MTA1, Metastasis associated 1 in Chlorocebus sabaeus

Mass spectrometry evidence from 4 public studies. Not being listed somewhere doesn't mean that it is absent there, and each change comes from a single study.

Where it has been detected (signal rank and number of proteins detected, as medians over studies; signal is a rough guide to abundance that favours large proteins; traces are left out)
  COS-7 cells: rank 1500 of 7900 (1 study)
  Vero E6 cells: rank 1700 of 5100 (2 studies, 1300 to 2100)
  Vero E6 cells (Chlorocebus sabaeus with Severe acute respiratory syndrome coronavirus 2): rank 1800 of 4400 (3 studies, 1300 to 2000)